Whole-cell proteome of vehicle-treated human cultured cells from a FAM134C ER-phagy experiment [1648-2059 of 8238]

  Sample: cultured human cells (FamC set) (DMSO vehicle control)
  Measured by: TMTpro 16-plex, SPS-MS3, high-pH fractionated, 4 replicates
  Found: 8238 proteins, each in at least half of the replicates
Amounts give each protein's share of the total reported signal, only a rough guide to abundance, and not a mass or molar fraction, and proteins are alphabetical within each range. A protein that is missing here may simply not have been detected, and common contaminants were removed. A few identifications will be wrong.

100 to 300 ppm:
AP2-associated protein kinase 1 (AAK1) [Q2M2I8]; L-aminoadipate-semialdehyde dehydrogenase-phosphopantetheinyl transferase (AASDHPPT) [Q9NRN7]; ATP-binding cassette sub-family F member 3 (ABCF3) [Q9NUQ8]; Cytosolic acyl coenzyme A thioester hydrolase (ACOT7) [O00154]; Actin-like protein 6A (ACTL6A) [O96019]; Alpha-adducin (ADD1) [P35611]; Activity-dependent neuroprotector homeobox protein 2 (ADNP2) [Q6IQ32]; AF4/FMR2 family member 4 (AFF4) [Q9UHB7]; ATPase family gene 2 protein homolog B (AFG2B) [Q9BVQ7]; AH receptor-interacting protein (AIP) [O00170]; A-kinase anchor protein 1, mitochondrial (AKAP1) [Q92667]; A-kinase anchor protein 8-like (AKAP8L) [Q9ULX6]; Aldo-keto reductase family 1 member A1 (AKR1A1) [P14550]; Aldo-keto reductase family 1 member B1 (AKR1B1) [P15121]; Methylmalonate-semialdehyde/malonate-semialdehyde dehydrogenase [acylating], mitochondrial (ALDH6A1) [Q02252]; Serine/threonine-protein phosphatase 6 regulatory ankyrin repeat subunit A (ANKRD28) [O15084]; Annexin A11 (ANXA11) [P50995]; Annexin A7 (ANXA7) [P20073]; AP-2 complex subunit alpha-2 (AP2A2) [O94973]; Amyloid-beta precursor protein (APP) [P05067]; ADP-ribosylation factor 6 (ARF6) [P62330]; ADP-ribosylation factor GTPase-activating protein 3 (ARFGAP3) [Q9NP61]; Rho guanine nucleotide exchange factor 2 (ARHGEF2) [Q92974]; Armadillo repeat-containing protein 8 (ARMC8) [Q8IUR7]; Actin-related protein 2/3 complex subunit 1B (ARPC1B) [O15143]; Set1/Ash2 histone methyltransferase complex subunit ASH2 (ASH2L) [Q9UBL3]; Outer mitochondrial transmembrane helix translocase (ATAD1) [Q8NBU5]; ATP synthase peripheral stalk subunit OSCP, mitochondrial (ATP5PO) [P48047]; V-type proton ATPase 116 kDa subunit a 1 (ATP6V0A1) [Q93050]; V-type proton ATPase subunit E 1 (ATP6V1E1) [P36543].
Ataxin-10 (ATXN10) [Q9UBB4]; Lipid droplet-regulating VLDL assembly factor AUP1 (AUP1) [Q9Y679]; Large proline-rich protein BAG6 (BAG6) [P46379]; Bromodomain adjacent to zinc finger domain protein 2A (BAZ2A) [Q9UIF9]; Bleomycin hydrolase (BLMH) [Q13867]; Biliverdin reductase A (BLVRA) [P53004]; Protein BUD31 homolog (BUD31) [P41223]; Calcium-binding and coiled-coil domain-containing protein 2 (CALCOCO2) [Q13137]; Calmodulin-3 (CALM3) [P0DP25]; Calcium/calmodulin-dependent protein kinase type II subunit gamma (CAMK2G) [Q13555]; Calmodulin-regulated spectrin-associated protein 2 (CAMSAP2) [Q08AD1]; Histone-arginine methyltransferase CARM1 (CARM1) [Q86X55]; Calpastatin (CAST) [P20810]; Chromobox protein homolog 2 (CBX2) [Q14781]; Chromobox protein homolog 5 (CBX5) [P45973]; Coiled-coil and C2 domain-containing protein 1A (CC2D1A) [Q6P1N0]; Cyclin-T1 (CCNT1) [O60563]; Cell division cycle protein 16 homolog (CDC16) [Q13042]; Cell division cycle protein 23 homolog (CDC23) [Q9UJX2]; Cell division control protein 42 homolog (CDC42) [P60953]; Cadherin-2 (CDH2) [P19022]; Mitochondrial tRNA methylthiotransferase CDK5RAP1 (CDK5RAP1) [Q96SZ6]; CDK5 regulatory subunit-associated protein 3 (CDK5RAP3) [Q96JB5]; Protein CDV3 homolog (CDV3) [Q9UKY7]; Centrin-2 (CETN2) [P41208]; Cofilin-2 (CFL2) [Q9Y281]; Chromatin assembly factor 1 subunit B (CHAF1B) [Q13112]; Chromodomain-helicase-DNA-binding protein 2 (CHD2) [O14647]; Chromodomain-helicase-DNA-binding protein 7 (CHD7) [Q9P2D1]; Chromosome transmission fidelity protein 18 homolog (CHTF18) [Q8WVB6].
Anamorsin (CIAPIN1) [Q6FI81]; Mitochondrial disaggregase (CLPB) [Q9H078]; CCHC-type zinc finger nucleic acid binding protein (CNBP) [P62633]; CCR4-NOT transcription complex subunit 10 (CNOT10) [Q9H9A5]; COP9 signalosome complex subunit 3 (COPS3) [Q9UNS2]; COP9 signalosome complex subunit 5 (COPS5) [Q92905]; Coactosin-like protein (COTL1) [Q14019]; Cytochrome c oxidase subunit 4 isoform 1, mitochondrial (COX4I1) [P13073]; Carnitine O-palmitoyltransferase 2, mitochondrial (CPT2) [P23786]; Quinone oxidoreductase (CRYZ) [Q08257]; Casein kinase II subunit beta (CSNK2B) [P67870]; Cysteine and glycine-rich protein 1 (CSRP1) [P21291]; Cancer/testis antigen family 45 member A6 (CT45A6) [P0DMU7]; RNA polymerase II subunit A C-terminal domain phosphatase (CTDP1) [Q9Y5B0]; Cullin-5 (CUL5) [Q93034]; Dystroglycan 1 (DAG1) [Q14118]; Drebrin-like protein (DBNL) [Q9UJU6]; Dynactin subunit 4 (DCTN4) [Q9UJW0]; ATP-dependent RNA helicase DDX39A (DDX39A) [O00148]; Probable ATP-dependent RNA helicase DDX52 (DDX52) [Q9Y2R4]; 2,4-dienoyl-CoA reductase [(3E)-enoyl-CoA-producing], mitochondrial (DECR1) [Q16698]; Probable ATP-dependent RNA helicase DHX40 (DHX40) [Q8IX18]; Protein diaphanous homolog 2 (DIAPH2) [O60879]; DIS3-like exonuclease 2 (DIS3L2) [Q8IYB7]; Dihydrolipoyllysine-residue succinyltransferase component of 2-oxoglutarate dehydrogenase complex, mitochondrial (DLST) [P36957]; DNA methyltransferase 1-associated protein 1 (DMAP1) [Q9NPF5]; DnaJ homolog subfamily A member 3, mitochondrial (DNAJA3) [Q96EY1]; DnaJ homolog subfamily B member 11 (DNAJB11) [Q9UBS4]; DnaJ homolog subfamily B member 4 (DNAJB4) [Q9UDY4]; DnaJ homolog subfamily B member 5 (DNAJB5) [O75953].
DnaJ homolog subfamily C member 11 (DNAJC11) [Q9NVH1]; DnaJ homolog subfamily C member 3 (DNAJC3) [Q13217]; Dedicator of cytokinesis protein 5 (DOCK5) [Q9H7D0]; Zinc finger protein ubi-d4 (DPF2) [Q92785]; Dipeptidyl peptidase 9 (DPP9) [Q86TI2]; Developmentally-regulated GTP-binding protein 2 (DRG2) [P55039]; Desmoplakin (DSP) [P15924]; Cytoplasmic dynein 1 light intermediate chain 2 (DYNC1LI2) [O43237]; Endothelial differentiation-related factor 1 (EDF1) [O60869]; Polycomb protein EED (EED) [O75530]; EH domain-binding protein 1 (EHBP1) [Q8NDI1]; Histone-lysine N-methyltransferase EHMT1 (EHMT1) [Q9H9B1]; Histone-lysine N-methyltransferase EHMT2 (EHMT2) [Q96KQ7]; Eukaryotic translation initiation factor 1A, X-chromosomal (EIF1AX) [P47813]; Translation initiation factor eIF2B subunit alpha (EIF2B1) [Q14232]; Eukaryotic translation initiation factor 3 subunit K (EIF3K) [Q9UBQ5]; Eukaryotic translation initiation factor 4H (EIF4H) [Q15056]; Elongin-A (ELOA) [Q14241]; Ribosomal RNA small subunit methyltransferase NEP1 (EMG1) [Q92979]; BRCA2-interacting transcriptional repressor EMSY (EMSY) [Q7Z589]; GTPase Era, mitochondrial (ERAL1) [O75616]; Endoplasmic reticulum aminopeptidase 1 (ERAP1) [Q9NZ08]; Endoplasmic reticulum resident protein 44 (ERP44) [Q9BS26]; S-formylglutathione hydrolase (ESD) [P10768]; Exocyst complex component 4 (EXOC4) [Q96A65]; Exosome complex component RRP45 (EXOSC9) [Q06265]; FAS-associated factor 1 (FAF1) [Q9UNN5]; Oxaloacetate tautomerase FAHD2A, mitochondrial (FAHD2A) [Q96GK7]; Protein FAM114A2 (FAM114A2) [Q9NRY5]; Protein FAM3C (FAM3C) [Q92520].
Protein FAM50A (FAM50A) [Q14320]; FK506-binding protein 15 (FKBP15) [Q5T1M5]; Peptidyl-prolyl cis-trans isomerase FKBP3 (FKBP3) [Q00688]; Fibronectin (FN1) [P02751]; Formin-binding protein 4 (FNBP4) [Q8N3X1]; Forkhead box protein K1 (FOXK1) [P85037]; FYVE and coiled-coil domain-containing protein 1 (FYCO1) [Q9BQS8]; N-acetylgalactosaminyltransferase 7 (GALNT7) [Q86SF2]; Transcriptional repressor p66-beta (GATAD2B) [Q8WXI9]; DNA replication complex GINS protein PSF3 (GINS3) [Q9BRX5]; Cytokine-like nuclear factor N-PAC (GLYR1) [Q49A26]; Guanine nucleotide-binding protein subunit alpha-13 (GNA13) [Q14344]; Guanine nucleotide-binding protein G(s) subunit alpha isoforms XLas (GNAS) [Q5JWF2]; Guanine nucleotide-binding protein subunit beta-4 (GNB4) [Q9HAV0]; Golgi-associated PDZ and coiled-coil motif-containing protein (GOPC) [Q9HD26]; Alanine aminotransferase 2 (GPT2) [Q8TD30]; Glutamate-rich WD repeat-containing protein 1 (GRWD1) [Q9BQ67]; Glutathione synthetase (GSS) [P48637]; Glutathione S-transferase kappa 1 (GSTK1) [Q9Y2Q3]; Maleylacetoacetate isomerase (GSTZ1) [O43708]; Transcription initiation factor IIB (GTF2B) [Q00403]; General transcription factor IIE subunit 1 (GTF2E1) [P29083]; Histone H1.1 (H1-1) [Q02539]; Histone H1.10 (H1-10) [Q92522]; Histone deacetylase 1 (HDAC1) [Q13547]; E3 ubiquitin-protein ligase HECTD1 (HECTD1) [Q9ULT8]; Lymphoid-specific helicase (HELLS) [Q9NRZ9]; High mobility group protein B3 (HMGB3) [O15347]; High mobility group nucleosome-binding domain-containing protein 5 (HMGN5) [P82970]; Heterogeneous nuclear ribonucleoprotein H3 (HNRNPH3) [P31942].
Protein Hook homolog 3 (HOOK3) [Q86VS8]; Estradiol 17-beta-dehydrogenase 11 (HSD17B11) [Q8NBQ5]; 2-hydroxyacyl-CoA lyase 2 (ILVBL) [A1L0T0]; Inositol monophosphatase 1 (IMPA1) [P29218]; Isochorismatase domain-containing protein 1 (ISOC1) [Q96CN7]; IST1 homolog (IST1) [P53990]; Integrin beta-5 (ITGB5) [P18084]; Tyrosine-protein kinase JAK1 (JAK1) [P23458]; Jupiter microtubule associated homolog 1 (JPT1) [Q9UK76]; Jupiter microtubule associated homolog 2 (JPT2) [Q9H910]; Uncharacterized protein KIAA1671 (KIAA1671) [Q9BY89]; Kinesin-like protein KIF3A (KIF3A) [Q9Y496]; Kinesin-like protein KIFC1 (KIFC1) [Q9BW19]; Lysine-rich nucleolar protein 1 (KNOP1) [Q1ED39]; Importin subunit alpha-4 (KPNA3) [O00505]; L-2-hydroxyglutarate dehydrogenase, mitochondrial (L2HGDH) [Q9H9P8]; Laminin subunit gamma-2 (LAMC2) [Q13753]; La-related protein 7 (LARP7) [Q4G0J3]; Delta(14)-sterol reductase LBR (LBR) [Q14739]; LIM and senescent cell antigen-like-containing domain protein 1 (LIMS1) [P48059]; Lethal(2) giant larvae protein homolog 1 (LLGL1) [Q15334]; Leucine-rich repeat-containing protein 47 (LRRC47) [Q8N1G4]; Volume-regulated anion channel subunit LRRC8A (LRRC8A) [Q8IWT6]; Putative RNA-binding protein Luc7-like 1 (LUC7L) [Q9NQ29]; Melanoma-associated antigen 1 (MAGEA1) [P43355]; Protein mago nashi homolog (MAGOH) [P61326]; Mesencephalic astrocyte-derived neurotrophic factor (MANF) [P55145]; Amine oxidase [flavin-containing] A (MAOA) [P21397]; Microtubule-associated protein 1S (MAP1S) [Q66K74]; Mitogen-activated protein kinase kinase kinase 20 (MAP3K20) [Q9NYL2].
Mitogen-activated protein kinase kinase kinase kinase 4 (MAP4K4) [O95819]; Mitogen-activated protein kinase 1 (MAPK1) [P28482]; Methylcrotonoyl-CoA carboxylase beta chain, mitochondrial (MCCC2) [Q9HCC0]; Malignant T-cell-amplified sequence 1 (MCTS1) [Q9ULC4]; Methyl-CpG-binding protein 2 (MECP2) [P51608]; Mediator of RNA polymerase II transcription subunit 1 (MED1) [Q15648]; Mediator of RNA polymerase II transcription subunit 14 (MED14) [O60244]; Mitofusin-2 (MFN2) [O95140]; [F-actin]-monooxygenase MICAL2 (MICAL2) [O94851]; ATPase MORC2 (MORC2) [Q9Y6X9]; Mortality factor 4-like protein 1 (MORF4L1) [Q9UBU8]; Large ribosomal subunit protein bL12m (MRPL12) [P52815]; Large ribosomal subunit protein uL15m (MRPL15) [Q9P015]; Large ribosomal subunit protein uL3m (MRPL3) [P09001]; Large ribosomal subunit protein mL44 (MRPL44) [Q9H9J2]; Small ribosomal subunit protein uS15m (MRPS15) [P82914]; Small ribosomal subunit protein bS1m (MRPS28) [Q9Y2Q9]; Small ribosomal subunit protein mS35 (MRPS35) [P82673]; Small ribosomal subunit protein uS7m (MRPS7) [Q9Y2R9]; Metallothionein-2 (MT2A) [P02795]; Myeloid-derived growth factor (MYDGF) [Q969H8]; Unconventional myosin-Ie (MYO1E) [Q12965]; Unconventional myosin-Va (MYO5A) [Q9Y4I1]; N-alpha-acetyltransferase 50 (NAA50) [Q9GZZ1]; Nascent polypeptide-associated complex subunit alpha, muscle-specific form (NACA) [E9PAV3]; N-acetylneuraminate-9-phosphate synthase (NANS) [Q9NR45]; Alpha-soluble NSF attachment protein (NAPA) [P54920]; NBAS subunit of NRZ tethering complex (NBAS) [A2RRP1]; Neural cell adhesion molecule 1 (NCAM1) [P13591]; Condensin-2 complex subunit D3 (NCAPD3) [P42695].
Nuclear cap-binding protein subunit 3 (NCBP3) [Q53F19]; Nuclear receptor coactivator 5 (NCOA5) [Q9HCD5]; Protein arginine methyltransferase NDUFAF7, mitochondrial (NDUFAF7) [Q7L592]; NADH dehydrogenase [ubiquinone] iron-sulfur protein 2, mitochondrial (NDUFS2) [O75306]; NADH dehydrogenase [ubiquinone] flavoprotein 2, mitochondrial (NDUFV2) [P19404]; Protein NEDD1 (NEDD1) [Q8NHV4]; E3 ubiquitin-protein ligase NEDD4-like (NEDD4L) [Q96PU5]; Negative elongation factor C/D (NELFCD) [Q8IXH7]; Negative elongation factor E (NELFE) [P18615]; Nucleoside diphosphate kinase homolog 7 (NME7) [Q9Y5B8]; Nucleolar protein 10 (NOL10) [Q9BSC4]; Nitric oxide synthase-interacting protein (NOSIP) [Q9Y314]; NAD(P)H dehydrogenase [quinone] 1 (NQO1) [P15559]; Sterol-4-alpha-carboxylate 3-dehydrogenase, decarboxylating (NSDHL) [Q15738]; Cytosolic 5'-nucleotidase 3A (NT5C3A) [Q9H0P0]; NudC domain-containing protein 3 (NUDCD3) [Q8IVD9]; Cleavage and polyadenylation specificity factor subunit 5 (NUDT21) [O43809]; Nuclear valosin-containing protein-like (NVL) [O15381]; OCIA domain-containing protein 2 (OCIAD2) [Q56VL3]; Protein O-GlcNAcase (OGA) [O60502]; Protein OS-9 (OS9) [Q13438]; Serine/threonine-protein kinase OSR1 (OXSR1) [O95747]; Polyadenylate-binding protein 2 (PABPN1) [Q86U42]; Serine/threonine-protein kinase PAK 1 (PAK1) [Q13153]; p21-activated protein kinase-interacting protein 1 (PAK1IP1) [Q9NWT1]; Protein PALS2 (PALS2) [Q9NZW5]; Poly(A) polymerase gamma (PAPOLG) [Q9BWT3]; Poly [ADP-ribose] polymerase 2 (PARP2) [Q9UGN5]; Protein PAT1 homolog 1 (PATL1) [Q86TB9]; Pyridoxal-dependent decarboxylase domain-containing protein 1 (PDXDC1) [Q6P996].
Phosphatidylethanolamine-binding protein 1 (PEBP1) [P30086]; Serine/threonine-protein phosphatase PGAM5, mitochondrial (PGAM5) [Q96HS1]; Polyhomeotic-like protein 2 (PHC2) [Q8IXK0]; PHD finger protein 20-like protein 1 (PHF20L1) [A8MW92]; Phosphatidylinositol 4-kinase type 2-alpha (PI4K2A) [Q9BTU6]; Phosphoinositide 3-kinase regulatory subunit 4 (PIK3R4) [Q99570]; Phosphatidylinositol 5-phosphate 4-kinase type-2 alpha (PIP4K2A) [P48426]; 1-phosphatidylinositol 4,5-bisphosphate phosphodiesterase gamma-1 (PLCG1) [P19174]; Pleckstrin homology domain-containing family G member 3 (PLEKHG3) [A1L390]; Perilipin-2 (PLIN2) [Q99541]; Serine/threonine-protein kinase PLK1 (PLK1) [P53350]; Procollagen-lysine,2-oxoglutarate 5-dioxygenase 2 (PLOD2) [O00469]; DNA-directed RNA polymerase I subunit RPA34 (POLR1G) [O15446]; DNA-directed RNA polymerase III subunit RPC2 (POLR3B) [Q9NW08]; DNA-directed RNA polymerase III subunit RPC3 (POLR3C) [Q9BUI4]; Liprin-alpha-1 (PPFIA1) [Q13136]; Peptidyl-prolyl cis-trans isomerase E (PPIE) [Q9UNP9]; Peptidyl-prolyl cis-trans isomerase G (PPIG) [Q13427]; Peptidyl-prolyl cis-trans isomerase H (PPIH) [O43447]; Peptidyl-prolyl cis-trans isomerase-like 4 (PPIL4) [Q8WUA2]; Thioredoxin-dependent peroxide reductase, mitochondrial (PRDX3) [P30048]; DNA primase large subunit (PRIM2) [P49643]; 5'-AMP-activated protein kinase catalytic subunit alpha-1 (PRKAA1) [Q13131]; cAMP-dependent protein kinase type I-alpha regulatory subunit (PRKAR1A) [P10644]; Protein kinase C delta type (PRKCD) [Q05655]; Protein arginine N-methyltransferase 3 (PRMT3) [O60678]; Ribose-phosphate pyrophosphokinase 1 (PRPS1) [P60891]; Proteasome subunit beta type-1 (PSMB1) [P20618]; Proteasome subunit beta type-2 (PSMB2) [P49721]; Proteasome subunit beta type-5 (PSMB5) [P28074].
Prothymosin alpha (PTMA) [P06454]; Pseudouridylate synthase 1 homolog (PUS1) [Q9Y606]; Pyrroline-5-carboxylate reductase 2 (PYCR2) [Q96C36]; Queuosine 5'-phosphate N-glycosylase/hydrolase (QNG1) [Q5T6V5]; Glutamine and serine-rich protein 1 (QSER1) [Q2KHR3]; Ras-related protein Rab-13 (RAB13) [P51153]; Ras-related protein Rab-14 (RAB14) [P61106]; Ras-related protein Rab-18 (RAB18) [Q9NP72]; Ras-related protein Rab-5C (RAB5C) [P51148]; UV excision repair protein RAD23 homolog B (RAD23B) [P54727]; Ras-related protein Rap-2b (RAP2B) [P61225]; Rap guanine nucleotide exchange factor 6 (RAPGEF6) [Q8TEU7]; RB1-inducible coiled-coil protein 1 (RB1CC1) [Q8TDY2]; Reticulocalbin-2 (RCN2) [Q14257]; Retinol dehydrogenase 11 (RDH11) [Q8TC12]; Reticulophagy regulator 3 (RETREG3) [Q86VR2]; Receptor-interacting serine/threonine-protein kinase 1 (RIPK1) [Q13546]; Regulator of microtubule dynamics protein 3 (RMDN3) [Q96TC7]; Large ribosomal subunit protein eL22 (RPL22) [P35268]; Large ribosomal subunit protein uL24 (RPL26) [P61254]; Large ribosomal subunit protein eL28 (RPL28) [P46779]; Large ribosomal subunit protein eL33 (RPL35A) [P18077]; Large ribosomal subunit protein eL36 (RPL36) [Q9Y3U8]; Ribosomal protein uL30-like (RPL7L1) [Q6DKI1]; Ribonuclease P protein subunit p30 (RPP30) [P78346]; Regulation of nuclear pre-mRNA domain-containing protein 2 (RPRD2) [Q5VT52]; Small ribosomal subunit protein uS11 (RPS14) [P62263]; Small ribosomal subunit protein uS12 (RPS23) [P62266]; Small ribosomal subunit protein eS25 (RPS25) [P62851]; Ribosomal protein S6 kinase alpha-3 (RPS6KA3) [P51812].
Regulatory-associated protein of mTOR (RPTOR) [Q8N122]; Ribosomal RNA-processing protein 7 homolog A (RRP7A) [Q9Y3A4]; Ras suppressor protein 1 (RSU1) [Q15404]; Replication termination factor 2 (RTF2) [Q9BY42]; RUN and FYVE domain-containing protein 2 (RUFY2) [Q8WXA3]; Protein SAAL1 (SAAL1) [Q96ER3]; Splicing factor, arginine/serine-rich 19 (SCAF1) [Q9H7N4]; Lysosome membrane protein 2 (SCARB2) [Q14108]; SCY1-like protein 2 (SCYL2) [Q6P3W7]; Succinate dehydrogenase [ubiquinone] iron-sulfur subunit, mitochondrial (SDHB) [P21912]; Protein SET (SET) [Q01105]; Histone-lysine N-methyltransferase SETD2 (SETD2) [Q9BYW2]; Splicing factor, suppressor of white-apricot homolog (SFSWAP) [Q12872]; Sphingosine-1-phosphate lyase 1 (SGPL1) [O95470]; Mitochondrial thiamine pyrophosphate carrier (SLC25A19) [Q9HC21]; SRA stem-loop-interacting RNA-binding protein, mitochondrial (SLIRP) [Q9GZT3]; Sphingomyelin phosphodiesterase 4 (SMPD4) [Q9NXE4]; Synaptosomal-associated protein 23 (SNAP23) [O00161]; U5 small nuclear ribonucleoprotein 40 kDa protein (SNRNP40) [Q96DI7]; U1 small nuclear ribonucleoprotein A (SNRPA) [P09012]; Small nuclear ribonucleoprotein-associated proteins B and B' (SNRPB) [P14678]; Small nuclear ribonucleoprotein Sm D3 (SNRPD3) [P62318]; Beta-2-syntrophin (SNTB2) [Q13425]; Sorting nexin-5 (SNX5) [Q9Y5X3]; Sterol O-acyltransferase 1 (SOAT1) [P35610]; Cytospin-B (SPECC1) [Q5M775]; Spatacsin (SPG11) [Q96JI7]; Sepiapterin reductase (SPR) [P35270]; Sequestosome-1 (SQSTM1) [Q13501]; Helicase SRCAP (SRCAP) [Q6ZRS2].
Sorcin (SRI) [P30626]; Signal recognition particle 14 kDa protein (SRP14) [P37108]; Serine/arginine-rich splicing factor 11 (SRSF11) [Q05519]; Serine/arginine-rich splicing factor 3 (SRSF3) [P84103]; Single-stranded DNA-binding protein, mitochondrial (SSBP1) [Q04837]; StAR-related lipid transfer protein 13 (STARD13) [Q9Y3M8]; Serine/threonine-protein kinase 4 (STK4) [Q13043]; Striatin (STRN) [O43815]; Dolichyl-diphosphooligosaccharide--protein glycosyltransferase subunit STT3B (STT3B) [Q8TCJ2]; E3 ubiquitin-protein ligase CHIP (STUB1) [Q9UNE7]; Syntaxin-binding protein 1 (STXBP1) [P61764]; Syntaxin-binding protein 2 (STXBP2) [Q15833]; SURP and G-patch domain-containing protein 1 (SUGP1) [Q8IWZ8]; ATP-dependent RNA helicase SUPV3L1, mitochondrial (SUPV3L1) [Q8IYB8]; Synergin gamma (SYNRG) [Q9UMZ2]; Transforming acidic coiled-coil-containing protein 1 (TACC1) [O75410]; Transcription initiation factor TFIID subunit 1 (TAF1) [P21675]; Transcription initiation factor TFIID subunit 4 (TAF4) [O00268]; TAR DNA-binding protein 43 (TARDBP) [Q13148]; Threonine--tRNA ligase, mitochondrial (TARS2) [Q9BW92]; Tax1-binding protein 1 (TAX1BP1) [Q86VP1]; TBC1 domain family member 1 (TBC1D1) [Q86TI0]; TBC1 domain family member 15 (TBC1D15) [Q8TC07]; Tubulin-folding cofactor B (TBCB) [Q99426]; Very-long-chain enoyl-CoA reductase (TECR) [Q9NZ01]; Telomere length regulation protein TEL2 homolog (TELO2) [Q9Y4R8]; Telomeric repeat-binding factor 2 (TERF2) [Q15554]; Testis-expressed protein 10 (TEX10) [Q9NXF1]; Trans-Golgi network integral membrane protein 2 (TGOLN2) [O43493]; THO complex subunit 5 (THOC5) [Q13769].
Mitochondrial import inner membrane translocase subunit Tim21 (TIMM21) [Q9BVV7]; Transmembrane 9 superfamily member 4 (TM9SF4) [Q92544]; Transmembrane emp24 domain-containing protein 10 (TMED10) [P49755]; Transmembrane emp24 domain-containing protein 2 (TMED2) [Q15363]; Protein O-mannosyl-transferase TMTC3 (TMTC3) [Q6ZXV5]; Transportin-3 (TNPO3) [Q9Y5L0]; TNF receptor-associated factor 2 (TRAF2) [Q12933]; tRNA (guanine(26)-N(2))-dimethyltransferase (TRMT1) [Q9NXH9]; tRNA (guanine(27)-N(2))-dimethyltransferase (TRMT1L) [Q7Z2T5]; CCA tRNA nucleotidyltransferase 1, mitochondrial (TRNT1) [Q96Q11]; Elongation factor Ts, mitochondrial (TSFM) [P43897]; Tumor susceptibility gene 101 protein (TSG101) [Q99816]; Testis-specific Y-encoded-like protein 5 (TSPYL5) [Q86VY4]; Tubulin alpha-1A chain (TUBA1A) [Q71U36]; Gamma-tubulin complex component 3 (TUBGCP3) [Q96CW5]; Terminal uridylyltransferase 4 (TUT4) [Q5TAX3]; Gamma-taxilin (TXLNG) [Q9NUQ3]; Thioredoxin (TXN) [P10599]; Thioredoxin-like protein 1 (TXNL1) [O43396]; Thymidylate synthase (TYMS) [P04818]; Ubiquitin-associated protein 2 (UBAP2) [Q5T6F2]; SUMO-conjugating enzyme UBC9 (UBE2I) [P63279]; Ubiquitin-conjugating enzyme E2 S (UBE2S) [Q16763]; Ubiquitin carboxyl-terminal hydrolase 11 (USP11) [P51784]; Ubiquitin carboxyl-terminal hydrolase 19 (USP19) [O94966]; Ubiquitin carboxyl-terminal hydrolase 3 (USP3) [Q9Y6I4]; Ubiquitin carboxyl-terminal hydrolase 34 (USP34) [Q70CQ2]; Protein VAC14 homolog (VAC14) [Q08AM6]; Vasodilator-stimulated phosphoprotein (VASP) [P50552]; Deubiquitinating protein VCPIP1 (VCPIP1) [Q96JH7].
Vacuolar protein sorting-associated protein 16 homolog (VPS16) [Q9H269]; Vacuolar protein sorting-associated protein 26A (VPS26A) [O75436]; Vacuolar protein sorting-associated protein VTA1 homolog (VTA1) [Q9NP79]; Ribosome biogenesis protein WDR12 (WDR12) [Q9GZL7]; WD repeat-containing protein 70 (WDR70) [Q9NW82]; WD repeat-containing protein 82 (WDR82) [Q6UXN9]; Pre-mRNA-splicing regulator WTAP (WTAP) [Q15007]; DNA repair protein complementing XP-C cells (XPC) [Q01831]; 5'-3' exoribonuclease 1 (XRN1) [Q8IZH2]; YTH domain-containing protein 1 (YTHDC1) [Q96MU7]; 14-3-3 protein beta/alpha (YWHAB) [P31946]; Zinc finger CCCH domain-containing protein 7A (ZC3H7A) [Q8IWR0]; Zinc finger CCCH domain-containing protein 7B (ZC3H7B) [Q9UGR2]; Zinc finger C3H1 domain-containing protein (ZFC3H1) [O60293]; Zinc finger MYM-type protein 2 (ZMYM2) [Q9UBW7]; DBIRD complex subunit ZNF326 (ZNF326) [Q5BKZ1]; E3 ubiquitin-protein ligase ZNF598 (ZNF598) [Q86UK7]; Cytoplasmic 60S subunit biogenesis factor ZNF622 (ZNF622) [Q969S3]; Zinc finger protein 644 (ZNF644) [Q9H582]; Box C/D snoRNA protein 1 (ZNHIT6) [Q9NWK9]; Zinc finger Ran-binding domain-containing protein 2 (ZRANB2) [O95218]; Zyxin (ZYX) [Q15942].